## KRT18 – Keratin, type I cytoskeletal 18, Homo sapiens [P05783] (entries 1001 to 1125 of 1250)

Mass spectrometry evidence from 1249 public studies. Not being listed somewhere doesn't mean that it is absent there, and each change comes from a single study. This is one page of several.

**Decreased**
day 60 vs day 5 of maturation, wild type, in human iPSC-derived cardiomyocytes: 1.8x (n=3)
passage 0 vs day 17 of differentiation, in human induced pluripotent stem cells differentiated into keratinocytes in culture: 12x (n=5)
day 3 of neuronal differentiation vs undifferentiated iPSCs, in human KOLF2.1J iPSCs differentiated into neurons in culture: 3x (n=5)
day 7 of neuronal differentiation vs undifferentiated iPSCs, in human KOLF2.1J iPSCs differentiated into neurons in culture: 6.6x (n=5)
day 10 of neuronal differentiation vs undifferentiated iPSCs, in human KOLF2.1J iPSCs differentiated into neurons in culture: 13x (n=5)
day 14 of neuronal differentiation vs undifferentiated iPSCs, in human KOLF2.1J iPSCs differentiated into neurons in culture: 17x (n=5); this study has 2 more such comparisons
day 1 vs day 0 of doxycycline-induced NGN3 differentiation, in human NGN3-inducible iPSC-derived neurons (NGN3m line) differentiated in culture: 1.6x (n=3)
day 3 vs day 0 of doxycycline-induced NGN3 differentiation, in human NGN3-inducible iPSC-derived neurons (NGN3m line) differentiated in culture: 3.6x (n=3)
day 5 vs day 0 of doxycycline-induced NGN3 differentiation, in human NGN3-inducible iPSC-derived neurons (NGN3m line) differentiated in culture: 4.2x (n=3)
LIN28A shRNA knockdown vs scrambled shRNA, in human imatinib-resistant ImR K562 cells transduced with shRNA: 1.5x (n=3)
day 34 vs day 22 of differentiation, in kidney organoids differentiated from human induced pluripotent stem cells: 1.7x (n=3)
hepatocellular carcinoma tumor vs adjacent non-tumor tissue, in liver tissue from patients with hepatocellular carcinoma: 1.7x (n=124)
lymphocyte-rich hepatocellular carcinoma vs adjacent normal tissue, in formalin-fixed paraffin-embedded liver tissue from patients with hepatocellular carcinoma: 1.5x (n=13)
hepatocellular carcinoma tumor vs adjacent non-tumorous liver, in immune cell-depleted cell pellets (tumor, hepatocyte and stromal cells) from liver tissue of patients with hepatocellular carcinoma: 1.8x (n=29)
squamous cell carcinoma vs adenocarcinoma, in early-stage non-small cell lung cancer tumours: 1.7x (n=32)
large cell carcinoma vs adenocarcinoma, in early-stage non-small cell lung cancer tumours: 1.5x (n=22)
squamous cell carcinoma vs adenocarcinoma, in primary non-small cell lung tumours from patients: 4.3x (n=24)
long-term estrogen-deprived (LTED) vs parental, both serum-starved and unstimulated, in human MCF7 breast cancer cells: 1.6x (n=3)
tamoxifen-resistant (TAMR) vs parental, both serum-starved and unstimulated, in human MCF7 breast cancer cells: 1.9x (n=3)
ERR1 shRNA vs scrambled shRNA, in human MIA PaCa-2 pancreatic cancer cells: 2x (n=3)
IGF1 supplementation vs none, day 3 of differentiation, in primary human myotubes differentiated in culture from skeletal muscle myoblasts in serum-free medium: 1.9x (n=4)
IGF1 supplementation vs none, day 5 of differentiation, in primary human myotubes differentiated in culture from skeletal muscle myoblasts in serum-free medium: 1.9x (n=4)
IGF1 supplementation vs none, day 7 of differentiation, in primary human myotubes differentiated in culture from skeletal muscle myoblasts in serum-free medium: 1.9x (n=4)
IGF1 supplementation vs none, day 8 of differentiation, in primary human myotubes differentiated in culture from skeletal muscle myoblasts in serum-free medium: 2.4x (n=4); this study has 3 more such comparisons
neural progenitor cells vs pluripotent stem cells, in neural progenitor cells differentiated from human induced pluripotent stem cells vs human induced pluripotent stem cells: 150x (n=6)
day 21 neural stem cells vs day 0 iPSCs, in 3D neural stem cell spheroids derived from human SBAD2 iPSCs by neural induction vs human SBAD2 induced pluripotent stem cells: 15x (n=5)
acinar cell carcinoma vs normal, in formalin-fixed paraffin-embedded pancreas tissue from people: 2.4x (n=9)
pancreatoblastoma vs normal, in formalin-fixed paraffin-embedded pancreas tissue from people: 2.2x (n=9)
pancreatic ductal adenocarcinoma vs normal, in formalin-fixed paraffin-embedded pancreas tissue from people: 2.2x (n=9)
KSFM vs MEM culture medium in RWPE-1 cells, in human RWPE-1 benign prostate epithelial cells: 1.8x (n=3)
2 days after wounding vs 1 day after wounding, in full-thickness skin biopsies from leg wounds of healthy older adults: 1.4x (n=14)
7 days after wounding vs 1 day after wounding, in full-thickness skin biopsies from leg wounds of healthy older adults: 2.1x (n=14)
PRDX6 knockout vs wild type, in human SNU475 hepatocarcinoma cells: 2.7x (n=4)
4 days vs 0 min of differentiation, in human pluripotent stem cells differentiating into cerebral organoids: 1.7x (n=4)
8 days vs 0 min of differentiation, in human pluripotent stem cells differentiating into cerebral organoids: 1.9x (n=4)
CPSF6 knockdown vs non-silencing control, both at 37 °C, in human U-2 OS osteosarcoma cells: 1.6x (n=4)
CPSF6 knockdown vs non-silencing control, both at 32 °C, in human U-2 OS osteosarcoma cells: 1.7x (n=4)
CPSF6 knockdown vs non-silencing control, both at 39 °C, in human U-2 OS osteosarcoma cells: 1.6x (n=4)
TBXT-inhibiting DARPin D4 vs control DARPin E3_5, both with non-targeting sgRNA, in human UM-Chor1 chordoma cells expressing Cas9: 6.6x (n=3)
TBXT-inhibiting DARPin D4 vs control DARPin E3_5, both with IGFBP3 knockout, in human UM-Chor1 chordoma cells expressing Cas9: 6.9x (n=3)

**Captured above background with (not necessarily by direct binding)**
ILS-1 probe with UV crosslinking vs DMSO, in avidin pull-downs of the soluble fraction from human A549 cells: 2.3x (n=6)
ILS-1 probe vs DMSO, in avidin pull-downs of the insoluble fraction from human A549 cells: 6.6x (n=6)
KRAS G12V PhastID pull-down vs no-bait control, in PhastID proximity-labeling streptavidin pull-downs from human A549 cells: 3.2x (n=3)
StcE E447D pull-down vs unenriched lysate, in StcE E447D mucin pull-downs from human Capan-2 pancreatic cancer cell lysate vs human Capan-2 pancreatic cancer cell lysate: 33x (n=3)
GFP-ERCC1 R156W pull-down vs GFP alone, untreated, in anti-GFP pull-downs from human ERCC1-deficient cells expressing GFP constructs: 2.1x (n=4)
guanidine-extracted ECM-enriched fraction vs tissue lysis buffer soluble fraction, in engineered vascular tissues (fibrin-based 3D hydrogels) from primary human aortic smooth muscle cells, deglycosylated: 14x (n=7)
x-alk-TA probe with UV vs without UV, in neutravidin pull-downs of clicked probe-labeled proteins from human epithelial cancer cells: 7.9x (n=4)
RPAP3 BioID vs EGFP BioID, with FBS, in streptavidin pull-downs of BioID-labelled proteins from human Flp-In T-REx 293 cells: 2.1x (n=3)
UXT BioID vs EGFP BioID, with FBS, in streptavidin pull-downs of BioID-labelled proteins from human Flp-In T-REx 293 cells: 3.1x (n=3)
UXT BioID vs EGFP BioID, starvation, in streptavidin pull-downs of BioID-labelled proteins from human Flp-In T-REx 293 cells: 2.4x (n=3)
ADAR1 p110 EAA mutant bait vs GFP control bait, no interferon, in tagged-bait pull-downs from human Flp-In T-REx 293 cells: 2.6x (n=3)
ADAR1 p150 EAA mutant bait vs GFP control bait, no interferon, in tagged-bait pull-downs from human Flp-In T-REx 293 cells: 3.4x (n=3)
RPN11-tag pull-down vs untagged wild-type control, both crosslinked, in streptavidin pull-downs from human HCT116 cells: 24x (n=2)
RPN11-biotin pull-down vs untagged wild-type control, not crosslinked, in streptavidin pull-downs from human HCT116 cells: 32x (n=2)
GFP-FIP200 pull-down vs GFP alone, complete medium, in GFP-Trap pull-downs from doxycycline-induced human Flp-In T-REx 293 cells: 22x (n=3)
GFP-FIP200 pull-down vs GFP alone, EBSS starvation for 2 h, in GFP-Trap pull-downs from doxycycline-induced human Flp-In T-REx 293 cells: 16x (n=3)
P44L HA-N-MYC pull-down vs control pull-down, in anti-HA pull-downs from human HEK293 cells: 4.4x (n=2)
GFP-A151R pull-down vs GFP alone, in anti-GFP pull-downs from human HEK293 cells infected with ASFV: 34x (n=3)
GFP-Scribble pull-down vs GFP alone, in anti-GFP pull-downs from human HEK293 cells transfected with GFP or GFP-Scribble: quantified only in GFP-Scribble (n=3)
GFP-NRBP1 pull-down vs wild-type cells (no GFP), untreated, in anti-GFP pull-downs from human HEK293 cells: 2.7x (n=5, technical repeats)
GFP-NRBP1 pull-down vs wild-type cells (no GFP), both treated with 0.5 M sorbitol for 30 min, in anti-GFP pull-downs from human HEK293 cells: 3.4x (n=5, technical repeats)
MAGOH-Δ37 pull-down vs anti-FLAG control, in anti-FLAG pull-downs from human HEK-293 cells: 2.2x (n=3)
YAP1 antibody IP in parental cells vs YAP1 antibody IP in YAP1 knockout cells, in endogenous immunopurifications from human HEK293A cells: 6.9x (n=3)
APEX2-SEC12 vs APEX2 alone, in parental cells, in human 293T cells expressing APEX2 alone or APEX2-tagged ER exit site components: 3.1x (n=4)
APEX2-SEC13 vs APEX2 alone, in parental cells, in human 293T cells expressing APEX2 alone or APEX2-tagged ER exit site components: 2.5x (n=4)
APEX2-SEC12 vs APEX2 alone, in TECPR2 mutant cells, in human 293T cells expressing APEX2 alone or APEX2-tagged ER exit site components: 2.4x (n=4)
APEX2-SEC23B vs APEX2 alone, in TECPR2 mutant cells, in human 293T cells expressing APEX2 alone or APEX2-tagged ER exit site components: 2x (n=4)
late endosome/lysosome APEX2 (LAMTOR1) vs cytosolic APEX2 (NES), in streptavidin pull-downs of APEX2-biotinylated proteins from human HEK293T cells: 2.7x (n=3)
FICD-FLAG pull-down vs untagged FICD control, in anti-FLAG pull-downs from human HEK293T cells co-expressing FICD and PLD3: 2.1x (n=3)
MCP-HSF1-VIRF2 pull-down vs unfused MCP pull-down, in anti-FLAG pull-downs from human HEK293T cells expressing dCas9 and a CXCR4-targeting gRNA: quantified only in HSF1-VIRF2 (n=4)
MCP-VIRF2-HSF1 pull-down vs unfused MCP pull-down, in anti-FLAG pull-downs from human HEK293T cells expressing dCas9 and a CXCR4-targeting gRNA: quantified only in VIRF2-HSF1 (n=4)
MCP-MLLx3-HSF1 pull-down vs unfused MCP pull-down, in anti-FLAG pull-downs from human HEK293T cells expressing dCas9 and a CXCR4-targeting gRNA: quantified only in MLLx3-HSF1 (n=4)
MCP-HSF1-BEL1 pull-down vs unfused MCP pull-down, in anti-FLAG pull-downs from human HEK293T cells expressing dCas9 and a CXCR4-targeting gRNA: quantified only in HSF1-BEL1 (n=4); this study has 4 more such comparisons
FLAG-BAD pull-down vs empty vector pull-down, in anti-FLAG pull-downs from human HKE3 colon cancer cells: 2.6x (n=6)
StcE E447D pull-down vs unenriched lysate, in StcE E447D mucin pull-downs from human K562 leukemia cell lysate vs human K562 leukemia cell lysate: 18x (n=3)
StcE E447D pull-down vs unenriched lysate, in StcE E447D mucin pull-downs from human OVCAR-3 ovarian cancer cell lysate vs human OVCAR-3 ovarian cancer cell lysate: 42x (n=3)
miniTurbo-mCherry-p62 proximity labelling vs mCherry-p62 without miniTurbo, in streptavidin pull-downs of biotinylated proteins from human RPE1 cells stably expressing mCherry-p62: 3.1x (n=4)
StcE E447D pull-down vs unenriched lysate, in StcE E447D mucin pull-downs from human SK-BR-3 breast cancer cell lysate vs human SK-BR-3 breast cancer cell lysate: 13x (n=3)
YFP-PML pull-down vs wild-type control pull-down, both untreated, in anti-GFP nanobody pull-downs from nuclear extracts of human U2OS cells: 2.5x (n=4)
APEX2-ULK1-K46I vs APEX2 alone, both tethered to mitochondria, in APEX2 proximity-labelling streptavidin pull-downs from human U2OS Flp-In T-REx cells expressing mitochondria-anchored FRB-FIS1: 3.7x (n=3)

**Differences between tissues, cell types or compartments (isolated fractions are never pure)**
embryonal carcinoma cells vs foreskin fibroblasts, in Homo sapiens: 73x higher (n=3)
blood outgrowth endothelial cells vs umbilical vein endothelial cells, both untreated, in Homo sapiens: 6x higher (n=3)
immune-enriched vs tumor-enriched cellular neighborhood, in archival FFPE triple-negative breast cancer tissue, laser-microdissected cellular neighborhoods: 5.4x lower (n=4)
CAF secretome vs colorectal cancer cell secretome, in Homo sapiens culture medium: 1.6x lower (n=9)
cancer-associated fibroblasts vs cancer cell lines, in Homo sapiens: 8x lower (n=3)
P1 subpopulation vs unfractionated bulk sEVs, in Homo sapiens cardiac progenitor cells extracellular vesicles: 1.9x lower (n=4)
nucleus vs cytosol, resting cells, in Homo sapiens CD4+ T cells: 3.6x higher (n=3)
DCX-YFP positive vs negative cells, time point 2, in FACS-sorted cells from human cerebral organoids carrying a DCX-YFP reporter: 4.8x lower (n=3)
DCX-YFP positive vs negative cells, time point 3, in FACS-sorted cells from human cerebral organoids carrying a DCX-YFP reporter: 14x lower (n=3)
nucleus vs cytoplasm in mock-infected cells, in Homo sapiens cultured cells: 40x higher (n=4)
supermeres vs extracellular vesicle pellet, 2D culture, in conditioned medium of human DiFi colorectal cancer cells: 7.2x higher (n=3)
embryonic stem cells vs foreskin fibroblasts, in Homo sapiens: 38x higher (n=3)
epithelium overlying fibroblastic foci vs IPF alveoli, in laser-capture microdissected formalin-fixed lung tissue from humans: 1.8x higher (n=11)
fibroblasts vs embryonic stem cells, in Homo sapiens: 12x lower (n=3)
fibroblastic focus vs adjacent alveoli, in Homo sapiens: 3x lower (n=6)
fibroblastic foci vs IPF alveoli, in laser-capture microdissected formalin-fixed lung tissue from humans: 7x lower (n=12)
fibroblasts vs iPSCs, in Homo sapiens: 2.8x lower (n=3)
foreskin fibroblasts vs H9 embryonic stem cells, in Homo sapiens: 1.4x lower (n=3)
nuclear vs cytoplasmic fraction, mock-infected, in Homo sapiens foreskin fibroblasts: 27x higher (n=3)
tumor cell regions vs cancer-associated fibroblast regions, in Homo sapiens: 23x higher (n=3)
HBMEC/ciB vs hCMEC/D3 plasma membrane, in Homo sapiens plasma membrane: 6.2x lower (n=3)
nuclear fraction vs cytoplasmic fraction, in Homo sapiens HEK293F cells: 10x higher (n=4)
hepatic stellate cells vs hepatocytes, in Homo sapiens: 3.9x lower (n=3)
HT-29 cells vs iPSCs, in Homo sapiens: 13x higher (n=3)
Huh-7 Lunet hepatoma cells vs HEK293 cells, in Homo sapiens: 350x higher (n=4)
HUVECs vs iPSCs, in Homo sapiens: 7.5x lower (n=3)
hiPS cells vs HEK293 cells, both carrying inducible KRAB-dCas9, in Homo sapiens: 19x higher (n=3)
KURAMOCHI vs OVSAHO cells, in Homo sapiens: 3.8x higher (n=6)
KURAMOCHI vs NIHOVCAR3 cells, in Homo sapiens: 1.7x higher (n=6)
KURAMOCHI vs CAOV3 cells, in Homo sapiens: 2.4x higher (n=6)
liver sinusoidal endothelial cells vs hepatocytes, in Homo sapiens: 19x lower (n=3)
blood vessels vs alveoli, in laser-microdissected formalin-fixed paraffin-embedded lung sections from people with idiopathic pulmonary fibrosis: 2x lower (n=3)
MCF-7 vs HEK293 cells, in Homo sapiens: 16x higher (n=3)
MDA-MB-231 exosomes vs MCF7 exosomes, in Homo sapiens extracellular vesicles: 4.4x lower (n=4)
MDA-MB-453 exosomes vs MCF7 exosomes, in Homo sapiens extracellular vesicles: 2.2x lower (n=4)
islets vs exocrine tissue, non-pregnant, in Homo sapiens: 2.9x lower (n=6)
stroma vs tumor epithelium, in Homo sapiens: 12x lower (n=15)
RKO cells vs iPSCs, in Homo sapiens: 2.1x lower (n=3)
SCC-25 cells vs HSC-6 cells, in Homo sapiens: 12x lower (n=3)
tumor cell compartment vs stroma compartment, primary tumor, in Homo sapiens: 3.9x higher (n=12)
small extracellular vesicles vs cell lysate, in human SW480 colorectal cancer cells: 23x lower (n=3)
large extracellular vesicles vs cell lysate, in human SW480 colorectal cancer cells: 15x lower (n=3)
small membrane-bound remnants vs cell lysate, in human SW480 colorectal cancer cells: 3.1x lower (n=3)
small extracellular vesicles vs cell lysate, in human SW620 colorectal cancer cells: 41x lower (n=3)
large extracellular vesicles vs cell lysate, in human SW620 colorectal cancer cells: 15x lower (n=3)